**Proteins in serum-free conditioned medium of human MDA-MB-468 breast cancer cells [1-220 of 2428]**

MDA-MB-468 is a basal-like triple-negative breast cancer cell line with an amplified EGFR gene. The cells were washed free of serum and left in serum-free medium for 24 hours, and the conditioned medium was cleared of debris, concentrated and analysed. These are the untreated controls of a study on how protein kinase D, a Golgi kinase that drives the budding of secretory vesicles, shapes what these cells release.

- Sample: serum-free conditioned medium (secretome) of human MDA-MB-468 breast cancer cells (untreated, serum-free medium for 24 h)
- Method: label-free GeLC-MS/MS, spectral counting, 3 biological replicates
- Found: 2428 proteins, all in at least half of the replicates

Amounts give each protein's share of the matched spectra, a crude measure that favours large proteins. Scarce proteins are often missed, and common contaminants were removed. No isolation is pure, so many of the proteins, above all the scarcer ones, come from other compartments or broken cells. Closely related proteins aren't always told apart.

| rank | gene | share (ppm) |
| --- | --- | --- |
| 1 | FLNA | 10000 |
| 2 | ACTB | 9400 |
| 3 | HSP90AA1/HSP90AA5P | 9100 |
| 4 | ACTN4 | 8700 |
| 5 | HSPA8 | 8300 |
| 6 | FASN | 8100 |
| 7 | AGRN | 7600 |
| 8 | MYH9 | 7300 |
| 9 | THBS1 | 6600 |
| 10 | GAPDH | 6400 |
| 11 | AZGP1 | 6400 |
| 12 | C3/METTL18 | 6000 |
| 13 | HSP90AB1 | 6000 |
| 14 | LMNA | 5900 |
| 15 | ENO1 | 5900 |
| 16 | EGFR/ERBB2 | 5800 |
| 17 | RARRES1 | 5700 |
| 18 | PTPRF | 5600 |
| 19 | VCP | 5500 |
| 20 | EEF2 | 4600 |
| 21 | TUBB4B | 4500 |
| 22 | APP | 4500 |
| 23 | PKM/PKLR | 4400 |
| 24 | ALDOA | 4300 |
| 25 | LGALS3BP | 4300 |
| 26 | HSPA1A/HSPA1B | 4200 |
| 27 | LAMA5 | 4100 |
| 28 | FBLN1 | 4100 |
| 29 | PXDN | 4100 |
| 30 | PLEC | 3900 |
| 31 | QSOX1 | 3800 |
| 32 | PGK1 | 3700 |
| 33 | PPIA/PPIAL4F/PPIAL4C/… | 3700 |
| 34 | TLN1 | 3600 |
| 35 | LAMC1 | 3500 |
| 36 | TUBA1B/TUBA4B | 3500 |
| 37 | FLNB | 3400 |
| 38 | KRT8 | 3400 |
| 39 | VCL | 3400 |
| 40 | CLTC | 3300 |
| 41 | TKT | 3300 |
| 42 | GPI | 3300 |
| 43 | CD109 | 3300 |
| 44 | SPTAN1 | 3200 |
| 45 | LAMB1 | 3200 |
| 46 | SERPINA3 | 3200 |
| 47 | PCSK9 | 3100 |
| 48 | HSPA4 | 3100 |
| 49 | YWHAE | 2900 |
| 50 | ACTN1 | 2900 |
| 51 | MSN | 2900 |
| 52 | NOTCH3 | 2900 |
| 53 | NCL | 2900 |
| 54 | LDHA/LDHAL6A | 2800 |
| 55 | GDI2 | 2800 |
| 56 | LCN2 | 2700 |
| 57 | CTSD | 2700 |
| 58 | HNRNPA2B1 | 2500 |
| 59 | SPTBN1 | 2500 |
| 60 | YWHAZ | 2500 |
| 61 | DDR1 | 2500 |
| 62 | KLK5 | 2400 |
| 63 | ANXA2/ANXA2P2 | 2400 |
| 64 | HSPA5 | 2400 |
| 65 | EEF1A1/EEF1A1P5 | 2400 |
| 66 | EEF1G | 2400 |
| 67 | CP | 2300 |
| 68 | H4C1 | 2300 |
| 69 | ILF3 | 2300 |
| 70 | IQGAP1 | 2300 |
| 71 | CLSTN1 | 2300 |
| 72 | ATP1A1/ATP1A3 | 2300 |
| 73 | DSP | 2300 |
| 74 | DDB1 | 2200 |
| 75 | APLP2 | 2200 |
| 76 | UBA1 | 2200 |
| 77 | PRDX1 | 2200 |
| 78 | GSN/DNAI7 | 2200 |
| 79 | ACLY | 2100 |
| 80 | PDCD6IP | 2100 |
| 81 | PABPC1 | 2100 |
| 82 | TPM3 | 2100 |
| 83 | SPINT1 | 2000 |
| 84 | OLFML3 | 2000 |
| 85 | NUMA1 | 2000 |
| 86 | TPI1 | 2000 |
| 87 | DAG1 | 1900 |
| 88 | EFEMP1 | 1900 |
| 89 | ST14 | 1900 |
| 90 | LAMB2/LAMB4 | 1900 |
| 91 | KRT7 | 1900 |
| 92 | FN1 | 1900 |
| 93 | STIP1 | 1900 |
| 94 | PTGFRN | 1900 |
| 95 | PLS3 | 1900 |
| 96 | CLU | 1800 |
| 97 | EIF4A1 | 1800 |
| 98 | HSPG2 | 1800 |
| 99 | TFRC/TFR2 | 1800 |
| 100 | PTPRK | 1800 |
| 101 | PTK7 | 1800 |
| 102 | LSR | 1800 |
| 103 | CFL1 | 1700 |
| 104 | EPRS1 | 1700 |
| 105 | CD44 | 1700 |
| 106 | DYNC1H1 | 1600 |
| 107 | PPIB | 1600 |
| 108 | PFN1 | 1600 |
| 109 | P4HB | 1600 |
| 110 | RPS27A | 1600 |
| 111 | GAA | 1600 |
| 112 | KLK6 | 1600 |
| 113 | PNP | 1600 |
| 114 | CFB | 1600 |
| 115 | COL12A1 | 1600 |
| 116 | TARS1 | 1600 |
| 117 | WDR1 | 1600 |
| 118 | SYNCRIP | 1600 |
| 119 | FGFBP1 | 1600 |
| 120 | LAMA4 | 1600 |
| 121 | TNC | 1500 |
| 122 | GARS1 | 1500 |
| 123 | RACK1 | 1500 |
| 124 | PGM1 | 1500 |
| 125 | LMNB1 | 1500 |
| 126 | ISYNA1 | 1500 |
| 127 | NME2 | 1500 |
| 128 | NPM1 | 1500 |
| 129 | RPL10A | 1500 |
| 130 | C4B | 1500 |
| 131 | EZR | 1500 |
| 132 | ADAM10 | 1500 |
| 133 | YWHAQ | 1500 |
| 134 | CCT3 | 1500 |
| 135 | CPA4 | 1500 |
| 136 | CCT8 | 1500 |
| 137 | KARS1 | 1400 |
| 138 | PLXNB2 | 1400 |
| 139 | TINAGL1 | 1400 |
| 140 | LOXL2 | 1400 |
| 141 | SFN | 1400 |
| 142 | PGD | 1400 |
| 143 | ANXA1 | 1400 |
| 144 | IPO5 | 1400 |
| 145 | CAND1/CAND2 | 1400 |
| 146 | EIF3B | 1400 |
| 147 | RARS1 | 1400 |
| 148 | KLK10 | 1400 |
| 149 | TPR | 1300 |
| 150 | HNRNPK | 1300 |
| 151 | PRDX6 | 1300 |
| 152 | CAP1 | 1300 |
| 153 | PDIA4 | 1300 |
| 154 | RNPEP | 1300 |
| 155 | HMGB1/HMGB1P1 | 1300 |
| 156 | DPP3 | 1300 |
| 157 | TPP2 | 1300 |
| 158 | KPNB1 | 1300 |
| 159 | HSPH1 | 1300 |
| 160 | GANAB | 1300 |
| 161 | ALCAM | 1300 |
| 162 | PPA1 | 1300 |
| 163 | CLIC1 | 1300 |
| 164 | IDH1 | 1300 |
| 165 | EHD1 | 1300 |
| 166 | DHX9 | 1300 |
| 167 | PA2G4 | 1300 |
| 168 | SRSF1 | 1300 |
| 169 | TGFB2 | 1200 |
| 170 | IGF2R | 1200 |
| 171 | SLC3A2 | 1200 |
| 172 | ROBO1/ROBO2 | 1200 |
| 173 | OLFM4 | 1200 |
| 174 | PSMA6 | 1200 |
| 175 | AHCY | 1200 |
| 176 | CCN1 | 1200 |
| 177 | PEBP1 | 1200 |
| 178 | PDIA3 | 1200 |
| 179 | TALDO1 | 1200 |
| 180 | KTN1 | 1200 |
| 181 | UPF1 | 1200 |
| 182 | PSAT1 | 1200 |
| 183 | TRIM28 | 1200 |
| 184 | CCN2 | 1200 |
| 185 | NRDC | 1100 |
| 186 | HNRNPA1/HNRNPA1L2 | 1100 |
| 187 | CCT5 | 1100 |
| 188 | SND1 | 1100 |
| 189 | RPS3 | 1100 |
| 190 | KRT18 | 1100 |
| 191 | EIF3A | 1100 |
| 192 | SLC44A2 | 1100 |
| 193 | PGAM1/PGAM2/PGAM4 | 1100 |
| 194 | GOT1 | 1100 |
| 195 | LTBP1 | 1100 |
| 196 | PSMD2 | 1100 |
| 197 | ANPEP | 1100 |
| 198 | PARP1 | 1100 |
| 199 | NPEPPS/NPEPPSL1 | 1100 |
| 200 | MDH1 | 1100 |
| 201 | CRIM1 | 1100 |
| 202 | CTSC | 1100 |
| 203 | LDHB/LDHC | 1100 |
| 204 | YWHAB | 1100 |
| 205 | TUBB/TUBB8B | 1100 |
| 206 | LANCL2 | 1100 |
| 207 | SF3B3 | 1000 |
| 208 | NAMPT | 1000 |
| 209 | DPYSL2 | 1000 |
| 210 | HEXB | 1000 |
| 211 | NECTIN4 | 1000 |
| 212 | USP14 | 1000 |
| 213 | PARK7 | 1000 |
| 214 | MYOF/ACAT1 | 1000 |
| 215 | TMEM132A | 1000 |
| 216 | PCNA | 1000 |
| 217 | SERPINB1 | 1000 |
| 218 | LMAN2 | 1000 |
| 219 | ILF2 | 1000 |
| 220 | STMN1 | 1000 |

Besides abundant cytoskeletal and glycolytic proteins, the list holds secreted glycoproteins such as zinc-alpha-2-glycoprotein, complement C3, alpha-1-antichymotrypsin and fibulin-1, together with the EGF receptor. The high rank of the EGF receptor fits this cell line's EGFR amplification. Intracellular proteins are expected in conditioned medium, where they arrive in vesicles or from damaged cells.